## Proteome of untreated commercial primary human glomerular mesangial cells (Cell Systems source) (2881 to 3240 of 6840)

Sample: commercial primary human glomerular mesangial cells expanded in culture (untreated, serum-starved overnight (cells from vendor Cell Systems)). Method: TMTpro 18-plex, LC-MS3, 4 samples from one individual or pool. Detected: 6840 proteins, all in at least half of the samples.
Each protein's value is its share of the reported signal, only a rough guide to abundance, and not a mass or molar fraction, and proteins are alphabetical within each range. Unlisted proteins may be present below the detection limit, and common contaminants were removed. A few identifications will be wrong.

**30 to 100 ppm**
• AARS2, Alanine--tRNA ligase, mitochondrial
• ABHD12, Lysophosphatidylserine lipase ABHD12
• ACADS, Short-chain specific acyl-CoA dehydrogenase, mitochondrial
• ACAT2, Acetyl-CoA acetyltransferase, cytosolic
• ACOT13, Acyl-coenzyme A thioesterase 13
• ADCY9, Adenylate cyclase type 9
• ADRM1, Proteasomal ubiquitin receptor ADRM1
• AIFM2, Ferroptosis suppressor protein 1
• AKAP8L, A-kinase anchor protein 8-like
• ALPK2, Alpha-protein kinase 2
• ANKH, Mineralization regulator ANKH
• ANKMY2, Ankyrin repeat and MYND domain-containing protein 2
• ANKRD17, Ankyrin repeat domain-containing protein 17
• AP3S1, AP-3 complex subunit sigma-1
• ARFIP2, Arfaptin-2
• ARHGAP10, Rho GTPase-activating protein 10
• ARHGEF18, Rho guanine nucleotide exchange factor 18
• ASDURF, ASNSD1 upstream open reading frame protein
• ATF7IP, Activating transcription factor 7-interacting protein 1
• ATG2B, Autophagy-related protein 2 homolog B
• ATP5IF1, ATPase inhibitor, mitochondrial
• ATXN1, Ataxin-1
• B3GLCT, Beta-1,3-glucosyltransferase
• BCAT1, Branched-chain-amino-acid aminotransferase, cytosolic
• BCCIP, BRCA2 and CDKN1A-interacting protein
• BCL2L13, Bcl-2-like protein 13
• BID, BH3-interacting domain death agonist
• BIRC2, Baculoviral IAP repeat-containing protein 2
• BPNT1, 3'(2'),5'-bisphosphate nucleotidase 1
• BRAP, BRCA1-associated protein
• BRIX1, Ribosome biogenesis protein BRX1 homolog
• BUB3, Mitotic checkpoint protein BUB3
• BYSL, Bystin
• C2CD5, C2 domain-containing protein 5
• CALCOCO2, Calcium-binding and coiled-coil domain-containing protein 2
• CAPN5, Calpain-5
• CAPN7, Calpain-7
• CCDC25, Coiled-coil domain-containing protein 25
• CCDC8, Coiled-coil domain-containing protein 8
• CCS, Copper chaperone for superoxide dismutase
• CDC42EP3, Cdc42 effector protein 3
• CDK5RAP2, CDK5 regulatory subunit-associated protein 2
• CDV3, Protein CDV3 homolog
• CELF1, CUGBP Elav-like family member 1
• CEP250, Centrosome-associated protein CEP250
• CETN2, Centrin-2
• CHD4, Chromodomain-helicase-DNA-binding protein 4
• CHPF2, Chondroitin sulfate glucuronyltransferase
• CHUK, Inhibitor of nuclear factor kappa-B kinase subunit alpha
• CIAO1, Probable cytosolic iron-sulfur protein assembly protein CIAO1
• CIP2A, Protein CIP2A
• CLPP, ATP-dependent Clp protease proteolytic subunit, mitochondrial
• CNNM3, Metal transporter CNNM3
• CNNM4, Metal transporter CNNM4
• CNRIP1, CB1 cannabinoid receptor-interacting protein 1
• COG5, Conserved oligomeric Golgi complex subunit 5
• COIL, Coilin
• COL15A1, Collagen alpha-1(XV) chain
• COPE, Coatomer subunit epsilon
• CPSF1, Cleavage and polyadenylation specificity factor subunit 1
• CRELD1, Protein disulfide isomerase CRELD1
• CRIM1, Cysteine-rich motor neuron 1 protein
• CRLF3, Cytokine receptor-like factor 3
• CSNK2A1, Casein kinase II subunit alpha
• CTBS, Di-N-acetylchitobiase
• CYB5R1, NADH-cytochrome b5 reductase 1
• CYLD, Ubiquitin carboxyl-terminal hydrolase CYLD
• DBR1, Lariat debranching enzyme
• DBT, Lipoamide acyltransferase component of branched-chain alpha-keto acid dehydrogenase complex, mitochondrial
• DCAF13, DDB1- and CUL4-associated factor 13
• DCAKD, Dephospho-CoA kinase domain-containing protein
• DCBLD1, Discoidin, CUB and LCCL domain-containing protein 1
• DCHS1, Protocadherin-16
• DCN, Decorin
• DCUN1D1, DCN1-like protein 1
• DENND10, DENN domain-containing protein 10
• DENND1A, DENN domain-containing protein 1A
• DERA, Deoxyribose-phosphate aldolase
• DHFR, Dihydrofolate reductase
• DHRS7B, Dehydrogenase/reductase SDR family member 7B
• DLC1, Rho GTPase-activating protein 7
• DMXL1, DmX-like protein 1
• DNAAF10, Dynein axonemal assembly factor 10
• DNAJC2, DnaJ homolog subfamily C member 2
• DOP1B, Protein DOP1B
• DPP7, Dipeptidyl peptidase 2
• DUSP3, Dual specificity protein phosphatase 3
• DYNLL2, Dynein light chain 2, cytoplasmic
• ECM1, Extracellular matrix protein 1
• EED, Polycomb protein EED
• EIF3G, Eukaryotic translation initiation factor 3 subunit G
• EIF4H, Eukaryotic translation initiation factor 4H
• ELMOD2, ELMO domain-containing protein 2
• ELOC, Elongin-C
• EMG1, Ribosomal RNA small subunit methyltransferase NEP1
• EML1, Echinoderm microtubule-associated protein-like 1
• ENDOD1, Endonuclease domain-containing 1 protein
• ENSA, Alpha-endosulfine
• ERGIC2, Endoplasmic reticulum-Golgi intermediate compartment protein 2
• EXD2, Exonuclease 3'-5' domain-containing protein 2
• EXOC6, Exocyst complex component 6
• FAH, Fumarylacetoacetase
• FAHD1, Oxaloacetate tautomerase FAHD1, mitochondrial
• FAM136A, Protein FAM136A
• FBH1, F-box DNA helicase 1
• FBXL18, F-box/LRR-repeat protein 18
• FBXO30, F-box only protein 30
• FCHO2, F-BAR domain only protein 2
• FN3KRP, Ketosamine-3-kinase
• FUNDC2, FUN14 domain-containing protein 2
• GALK2, N-acetylgalactosamine kinase
• GALNS, N-acetylgalactosamine-6-sulfatase
• GBP2, Guanylate-binding protein 2
• GGA1, ADP-ribosylation factor-binding protein GGA1
• GLT8D1, Glycosyltransferase 8 domain-containing protein 1
• GLTP, Glycolipid transfer protein
• GNB1L, Guanine nucleotide-binding protein subunit beta-like protein 1
• GNB2, Guanine nucleotide-binding protein G(I)/G(S)/G(T) subunit beta-2
• GOLGA1, Golgin subfamily A member 1
• GOLPH3, Golgi phosphoprotein 3
• GOSR2, Golgi SNAP receptor complex member 2
• GPKOW, G-patch domain and KOW motifs-containing protein
• GRAMD2B, GRAM domain-containing protein 2B
• GRK2, Beta-adrenergic receptor kinase 1
• GRSF1, G-rich sequence factor 1
• GRWD1, Glutamate-rich WD repeat-containing protein 1
• HCCS, Holocytochrome c-type synthase
• HDAC4, Histone deacetylase 4
• HEATR3, HEAT repeat-containing protein 3
• HEATR5B, HEAT repeat-containing protein 5B
• HIKESHI, Protein Hikeshi
• HPCAL1, Hippocalcin-like protein 1
• IFT122, Intraflagellar transport protein 122 homolog
• IGF2, Insulin-like growth factor 2
• ILKAP, Integrin-linked kinase-associated serine/threonine phosphatase 2C
• INTS13, Integrator complex subunit 13
• INTS9, Integrator complex subunit 9
• IP6K1, Inositol hexakisphosphate kinase 1
• IRAK4, Interleukin-1 receptor-associated kinase 4
• ITGB5, Integrin beta-5
• KIF15, Kinesin-like protein KIF15
• KIN, DNA/RNA-binding protein KIN17
• LDLRAP1, Low density lipoprotein receptor adapter protein 1
• LETM1, Mitochondrial proton/calcium exchanger protein
• LIMS2, LIM and senescent cell antigen-like-containing domain protein 2
• LOXL3, Lysyl oxidase homolog 3
• MAGOH, Protein mago nashi homolog
• MAN1B1, Endoplasmic reticulum mannosyl-oligosaccharide 1,2-alpha-mannosidase
• MAP2K4, Dual specificity mitogen-activated protein kinase kinase 4
• MARCKSL1, MARCKS-related protein
• MARK2, Serine/threonine-protein kinase MARK2
• MECR, Enoyl-[acyl-carrier-protein] reductase, mitochondrial
• MED12, Mediator of RNA polymerase II transcription subunit 12
• MED17, Mediator of RNA polymerase II transcription subunit 17
• MEMO1, Protein MEMO1
• MEPCE, 7SK snRNA methylphosphate capping enzyme
• MKLN1, Muskelin
• MMAA, Methylmalonic aciduria type A protein, mitochondrial
• MOB4, MOB-like protein phocein
• MOSPD2, Motile sperm domain-containing protein 2
• MPHOSPH10, U3 small nucleolar ribonucleoprotein protein MPP10
• MRPL12, Large ribosomal subunit protein bL12m
• MRPL19, Large ribosomal subunit protein bL19m
• MRPL21, Large ribosomal subunit protein bL21m
• MRPL3, Large ribosomal subunit protein uL3m
• MRPL40, Large ribosomal subunit protein mL40
• MRPL49, Large ribosomal subunit protein mL49
• MRPS15, Small ribosomal subunit protein uS15m
• MRPS30, Large ribosomal subunit protein mL65
• MSI2, RNA-binding protein Musashi homolog 2
• MTG1, Mitochondrial ribosome-associated GTPase 1
• MTPAP, Poly(A) RNA polymerase, mitochondrial
• MTSS2, Protein MTSS 2
• MYL6B, Myosin light chain 6B
• NADK2, NAD kinase 2, mitochondrial
• NARS2, Asparaginyl-tRNA synthetase
• NCAPH, Condensin complex subunit 2
• NCBP2, Nuclear cap-binding protein subunit 2
• NCBP3, Nuclear cap-binding protein subunit 3
• NCDN, Neurochondrin
• NCS1, Neuronal calcium sensor 1
• NDUFA12, NADH dehydrogenase [ubiquinone] 1 alpha subcomplex subunit 12
• NDUFB10, NADH dehydrogenase [ubiquinone] 1 beta subcomplex subunit 10
• NDUFC2, NADH dehydrogenase [ubiquinone] 1 subunit C2
• NEK1, Serine/threonine-protein kinase Nek1
• NELFA, Negative elongation factor A
• NFS1, Cysteine desulfurase
• NGLY1, Peptide-N(4)-(N-acetyl-beta-glucosaminyl)asparagine amidase
• NIT1, Deaminated glutathione amidase
• NME3, Nucleoside diphosphate kinase 3
• NMT2, Glycylpeptide N-tetradecanoyltransferase 2
• NOL7, U3 small nucleolar RNA-associated protein NOL7
• NOP16, Nucleolar protein 16
• NQO2, Ribosyldihydronicotinamide dehydrogenase [quinone]
• NRBF2, Nuclear receptor-binding factor 2
• NRBP1, Nuclear receptor-binding protein
• NSMAF, Protein FAN
• NT5C, 5'(3')-deoxyribonucleotidase, cytosolic type
• NTAN1, Protein N-terminal asparagine amidohydrolase
• NUBP2, Cytosolic Fe-S cluster assembly factor NUBP2
• NUF2, Kinetochore protein Nuf2
• NUP42, Nucleoporin NUP42
• NUP43, Nucleoporin Nup43
• NUP50, Nuclear pore complex protein Nup50
• OSBPL9, Oxysterol-binding protein-related protein 9
• OTUD6B, Deubiquitinase OTUD6B
• PAFAH1B3, Platelet-activating factor acetylhydrolase IB subunit alpha1
• PAIP1, Polyadenylate-binding protein-interacting protein 1
• PAK4, Serine/threonine-protein kinase PAK 4
• PARN, Poly(A)-specific ribonuclease PARN
• PBX1, Pre-B-cell leukemia transcription factor 1
• PDCD6, Programmed cell death protein 6
• PDHX, Pyruvate dehydrogenase protein X component, mitochondrial
• PDPK1, 3-phosphoinositide-dependent protein kinase 1
• PDZD8, PDZ domain-containing protein 8
• PEX11B, Peroxisomal membrane protein 11B
• PIGG, GPI ethanolamine phosphate transferase 2, catalytic subunit
• PIN1, Peptidyl-prolyl cis-trans isomerase NIMA-interacting 1
• PM20D2, Xaa-Arg dipeptidase
• POFUT1, GDP-fucose protein O-fucosyltransferase 1
• POGZ, Pogo transposable element with ZNF domain
• POLB, DNA polymerase beta
• POLD1, DNA polymerase delta catalytic subunit
• POLDIP2, Polymerase delta-interacting protein 2
• POLR2H, DNA-directed RNA polymerases I, II, and III subunit RPABC3
• POLR3B, DNA-directed RNA polymerase III subunit RPC2
• PPIL3, Peptidyl-prolyl cis-trans isomerase-like 3
• PPP1CA, Serine/threonine-protein phosphatase PP1-alpha catalytic subunit
• PPP1R8, Nuclear inhibitor of protein phosphatase 1
• PPP2R5A, Serine/threonine-protein phosphatase 2A 56 kDa regulatory subunit alpha isoform
• PPP2R5B, Serine/threonine-protein phosphatase 2A 56 kDa regulatory subunit beta isoform
• PPP2R5C, Serine/threonine-protein phosphatase 2A 56 kDa regulatory subunit gamma isoform
• PPP6R1, Serine/threonine-protein phosphatase 6 regulatory subunit 1
• PRPS1, Ribose-phosphate pyrophosphokinase 1
• PRPSAP1, Phosphoribosyl pyrophosphate synthase-associated protein 1
• PSG5, Pregnancy-specific beta-1-glycoprotein 5
• PSMF1, Proteasome inhibitor PI31 subunit
• Q6ZSR9, Uncharacterized protein FLJ45252
• RAB4B, Ras-related protein Rab-4B
• RABGAP1L, Rab GTPase-activating protein 1-like
• RALA, Ras-related protein Ral-A
• RAPGEF1, Rap guanine nucleotide exchange factor 1
• RAPGEF6, Rap guanine nucleotide exchange factor 6
• RBBP9, Serine hydrolase RBBP9
• RBCK1, RanBP-type and C3HC4-type zinc finger-containing protein 1
• RBM25, RNA-binding protein 25
• RBSN, Rabenosyn-5
• RDH11, Retinol dehydrogenase 11
• RER1, Protein RER1
• RHOG, Rho-related GTP-binding protein RhoG
• RIF1, Telomere-associated protein RIF1
• RNASEH2A, Ribonuclease H2 subunit A
• RPA2, Replication protein A 32 kDa subunit
• RPS4Y1, Small ribosomal subunit protein eS4, Y isoform 1
• RPTOR, Regulatory-associated protein of mTOR
• RRAGA, Ras-related GTP-binding protein A
• RRP15, RRP15-like protein
• RRP1B, Ribosomal RNA processing protein 1 homolog B
• RXRB, Retinoic acid receptor RXR-beta
• SARM1, NAD(+) hydrolase SARM1
• SCAMP1, Secretory carrier-associated membrane protein 1
• SCCPDH, Saccharopine dehydrogenase-like oxidoreductase
• SCYL2, SCY1-like protein 2
• SEC61A1, Protein transport protein Sec61 subunit alpha isoform 1
• SEPTIN8, Septin-8
• SERPINB2, Plasminogen activator inhibitor 2
• SH2D4A, SH2 domain-containing protein 4A
• SIX4, Homeobox protein SIX4
• SLC16A1, Monocarboxylate transporter 1
• SLC30A5, Proton-coupled zinc antiporter SLC30A5
• SLC30A9, Proton-coupled zinc antiporter SLC30A9, mitochondrial
• SLC33A1, Acetyl-coenzyme A transporter 1
• SLU7, Pre-mRNA-splicing factor SLU7
• SMARCA4, SWI/SNF-related matrix-associated actin-dependent regulator of chromatin subfamily A member 4
• SMARCC1, SWI/SNF complex subunit SMARCC1
• SMURF2, E3 ubiquitin-protein ligase SMURF2
• SNRPC, U1 small nuclear ribonucleoprotein C
• SNX30, Sorting nexin-30
• SORBS3, Vinexin
• SPAST, Spastin
• SPR, Sepiapterin reductase
• SQLE, Squalene monooxygenase
• SRRM2, Serine/arginine repetitive matrix protein 2
• SRSF2, Serine/arginine-rich splicing factor 2
• STARD13, StAR-related lipid transfer protein 13
• STBD1, Starch-binding domain-containing protein 1
• STIM2, Stromal interaction molecule 2
• STRN, Striatin
• STX16, Syntaxin-16
• STX18, Syntaxin-18
• STXBP4, Syntaxin-binding protein 4
• STXBP5, Syntaxin-binding protein 5
• SUMO2, Small ubiquitin-related modifier 2
• SURF4, Surfeit locus protein 4
• SYNJ1, Synaptojanin-1
• TACC1, Transforming acidic coiled-coil-containing protein 1
• TBC1D10A, TBC1 domain family member 10A
• TBC1D23, TBC1 domain family member 23
• TBCC, Tubulin-specific chaperone C
• TBL3, Transducin beta-like protein 3
• TCP11L1, T-complex protein 11-like protein 1
• TECPR2, Tectonin beta-propeller repeat-containing protein 2
• TEP1, Telomerase protein component 1
• TEX2, Testis-expressed protein 2
• TGFBI, Transforming growth factor-beta-induced protein ig-h3
• THOC6, THO complex subunit 6
• THSD4, Thrombospondin type-1 domain-containing protein 4
• TIGAR, Fructose-2,6-bisphosphatase TIGAR
• TM9SF4, Transmembrane 9 superfamily member 4
• TMEM192, Transmembrane protein 192
• TNFRSF10B, Tumor necrosis factor receptor superfamily member 10B
• TOP1, DNA topoisomerase 1
• TOP3B, DNA topoisomerase 3-beta-1
• TOR1A, Torsin-1A
• TOR4A, Torsin-4A
• TPRG1L, Tumor protein p63-regulated gene 1-like protein
• TRAPPC11, Trafficking protein particle complex subunit 11
• TRAPPC6B, Trafficking protein particle complex subunit 6B
• TRHDE, Thyrotropin-releasing hormone-degrading ectoenzyme
• TRIM3, Tripartite motif-containing protein 3
• TRIM32, E3 ubiquitin-protein ligase TRIM32
• TRIM38, E3 ubiquitin-protein ligase TRIM38
• TTC17, Tetratricopeptide repeat protein 17
• TTC28, Tetratricopeptide repeat protein 28
• TTC4, Tetratricopeptide repeat protein 4
• TUSC3, Dolichyl-diphosphooligosaccharide--protein glycosyltransferase subunit TUSC3
• UAP1L1, UDP-N-acetylhexosamine pyrophosphorylase-like protein 1
• UBA7, Ubiquitin-like modifier-activating enzyme 7
• UBAC2, Ubiquitin-associated domain-containing protein 2
• UBE2D3, Ubiquitin-conjugating enzyme E2 D3
• UBR3, E3 ubiquitin-protein ligase UBR3
• UFSP2, Ufm1-specific protease 2
• UPF2, Regulator of nonsense transcripts 2
• URB1, Nucleolar pre-ribosomal-associated protein 1
• USP11, Ubiquitin carboxyl-terminal hydrolase 11
• USP34, Ubiquitin carboxyl-terminal hydrolase 34
• UTP11, Probable U3 small nucleolar RNA-associated protein 11
• VANGL1, Vang-like protein 1
• VIRMA, Protein virilizer homolog
• VKORC1L1, Vitamin K epoxide reductase complex subunit 1-like protein 1
• VPS16, Vacuolar protein sorting-associated protein 16 homolog
• VPS51, Vacuolar protein sorting-associated protein 51 homolog
• WDHD1, WD repeat and HMG-box DNA-binding protein 1
• WDR35, WD repeat-containing protein 35
• WDR37, WD repeat-containing protein 37
• WDR48, WD repeat-containing protein 48
• WDR77, Methylosome protein WDR77
• XRCC1, DNA repair protein XRCC1
• YEATS2, YEATS domain-containing protein 2
• YIPF4, Protein YIPF4
• ZC3H14, Zinc finger CCCH domain-containing protein 14
• ZC3HAV1L, Zinc finger CCCH-type antiviral protein 1-like
• ZCCHC24, Zinc finger CCHC domain-containing protein 24
• ZFYVE1, Zinc finger FYVE domain-containing protein 1
• ZMYM3, Zinc finger MYM-type protein 3
• ZMYM4, Zinc finger MYM-type protein 4
• ZNF148, Zinc finger protein 148
• ZNF598, E3 ubiquitin-protein ligase ZNF598
• ZPR1, Zinc finger protein ZPR1
• ZRANB2, Zinc finger Ran-binding domain-containing protein 2